## TGGT1_244020 – activator of hsp90 atpase 1 family protein, Toxoplasma gondii

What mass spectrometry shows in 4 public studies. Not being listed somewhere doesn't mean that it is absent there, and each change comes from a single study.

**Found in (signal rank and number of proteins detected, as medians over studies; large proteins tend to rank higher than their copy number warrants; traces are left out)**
- tachyzoites | no. 1400 of 4400 (3 studies, 1300 to 1800)
- cultured cells | no. 1500 of 2600 (1 study)

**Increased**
- Toxoplasma gondii GT1 tachyzoites purified from infected human foreskin fibroblast cultures; iron depletion (deferoxamine) vs control: 1.5x (n=3)